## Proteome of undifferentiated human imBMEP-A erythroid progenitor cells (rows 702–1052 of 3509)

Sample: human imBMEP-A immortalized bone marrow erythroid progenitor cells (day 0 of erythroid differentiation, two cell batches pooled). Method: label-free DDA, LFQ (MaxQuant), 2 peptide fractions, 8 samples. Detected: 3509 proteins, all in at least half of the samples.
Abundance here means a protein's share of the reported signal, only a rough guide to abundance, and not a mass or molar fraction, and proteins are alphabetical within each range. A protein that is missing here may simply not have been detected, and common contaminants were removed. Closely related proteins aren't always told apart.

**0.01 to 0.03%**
• AARSD1
• ACAA2
• ACACA
• ACADVL
• ACAP2
• ACSL1
• ACTL6A
• ACTN4
• ADD2
• ADRM1
• AFG3L2
• AGL
• AGPS
• AIFM1
• AKAP8L
• ALDH5A1
• ALDH9A1
• ANK1
• ANKEF1
• ANP32A
• ANXA7
• AP2A1
• AP2B1
• AP2M1
• ARF5
• ASNS
• ATP1A1
• ATP5MK
• ATXN10
• ATXN2L
• BCAP31
• BCAT1
• BCCIP
• BRIX1
• BTF3L4
• BYSL
• BZW1
• C11orf98
• C8orf82
• CA8
• CAPRIN1
• CAPZA2
• CBX5
• CCAR1
• CCAR2
• CCDC124
• CCDC86
• CCT6B
• CDC42
• CDK11B/CDK11A
• CDK4
• CDK5RAP3
• CFAP20
• CHERP
• CHMP4A
• CHMP4B
• CHMP5
• CHORDC1
• CIAPIN1
• CIRBP
• CKB
• CLUH
• CMBL
• CMSS1
• CNDP2
• COA6
• COLGALT1
• COPB2
• COPS3
• COPS4
• COPS5
• CORO1C
• COX7A2
• CSNK2A1/CSNK2A3
• CSNK2B
• CTPS1
• CWC15
• CYB5R3
• CYP51A1
• DAZAP1
• DCXR
• DDX10
• DDX19A
• DDX27
• DDX39A
• DDX6
• DECR1
• DHCR7
• DHX30
• DNAJC8
• DNPEP
• DPP3
• DRAP1
• DTYMK
• DYNC1I2
• DYNC1LI1
• ECI1
• ECI2
• EDC4
• EDF1
• EIF2A
• EIF2B1
• EIF2B2
• EIF2B5
• EIF3K
• EIF5
• EIF5B
• ELL2
• ELP1
• EMG1
• ENSA
• ERLIN2
• ERP44
• EXOSC8
• FANCI
• FTH1
• FTSJ3
• G3BP1
• GAR1
• GCDH
• GCLC
• GCLM
• GEMIN5
• GET3
• GFUS
• GGCT
• GHITM
• GLUD1/GLUD2
• GMPS
• GNAI2
• GNPDA1
• GPD1L
• GPX1
• GRHPR
• GRPEL1
• GSS
• GSTM3
• HADH
• HADHA
• HDAC6
• HEATR1
• HK2
• HMGB3
• HMGN5
• HSD17B4
• HSP90AB4P
• HSPH1
• HYOU1
• IARS2
• IDH3A
• IPO7
• IQGAP2
• KEAP1
• KPNA1
• LARP1
• LARS1
• LETM1
• LMNB2
• LSM4
• LSM6
• LTA4H
• LYPLAL1
• MACROH2A1
• MAD2L1
• MARS1
• MAT2B
• MBNL1
• METAP2
• METTL3
• MMS19
• MOV10
• MRPL13
• MRPL21
• MRPS23
• MSN
• MTAP
• MTREX
• MVD
• MYH10
• MYO5C
• NAA10
• NAA15
• NAP1L1
• NAPA
• NAT10
• NCBP1
• NCOA5
• NDUFAF2
• NDUFS1
• NDUFS3
• NELFCD
• NHP2
• NIP7
• NIPSNAP1
• NIT2
• NMT1
• NOC2L
• NOC3L
• NOP16
• NOP2
• NOP53
• NPEPPS
• NSUN2
• NUDCD1
• NUDT5
• NUP133
• NUP155
• NUP93
• OGDH
• OLA1
• PAK1IP1
• PAK2
• PCK2
• PELP1
• PFDN2
• PFDN6
• PFKM
• PGM2
• PGP
• PIK3AP1
• PITPNB
• PKM
• PMPCB
• PNPT1
• POLR1C
• POLR1E
• POLR1G
• PPAN
• PPID
• PPIE
• PPIF
• PPP1CA
• PPP1CB
• PPP3CA
• PRKAR2A
• PRKDC
• PRMT3
• PRPS2
• PSAT1
• PSMB1
• PSMD12
• PSMD4
• PSMD5
• PSMD9
• PSME2
• PSME3
• PSMG1
• PTPA
• PUS7
• PYCR1
• PYCR2
• QARS1
• RAB3IL1
• RAB5C
• RALA
• RANBP2
• RARS1
• RBBP4
• RBM12
• RBM39
• RCOR1
• RFC2
• RHOA
• RLIG1
• RMDN3
• RNPS1
• RPL36AL
• RPL37
• RPN1
• RPN2
• RRM1
• RRP12
• RSL24D1
• RTN4IP1
• RTRAF
• S100A6
• SAE1
• SAP18
• SART3
• SCFD1
• SDHB
• SEC31A
• SEPTIN11
• SERF2
• SF3A2
• SF3B1
• SF3B4
• SF3B6
• SFXN1
• SH3GL1
• SLC25A11
• SLC7A5
• SMC1A
• SMCHD1
• SMU1
• SNRNP200
• SNRPB2
• SNW1
• SNX1
• SNX2
• SRRM1
• SRSF5
• STOML2
• SUCLG2
• SUPT5H
• SYNGR2
• TBCD
• TBPL1
• TBRG4
• TCEA1
• TFAM
• TGM2
• THOP1
• TIAL1
• TIMM44
• TIMM50
• TJP1
• TKFC
• TNPO2
• TNPO3
• TOMM22
• TOMM70
• TRA2A
• TRIP13
• TXLNA
• TXNDC5
• UBA2
• UBAP2L
• UBE2K
• UBE2V2
• UBL4A
• UBL5
• UBR4
• UBTF
• UBXN1
• UMPS
• UQCR10
• UQCRFS1/UQCRFS1P1
• UQCRQ
• USP5
• VAPA
• VAPB
• VBP1
• VPS35
• VRK1
• WARS1
• WBP11
• WDR43
• XPO1
• ZNHIT2
• ZRANB2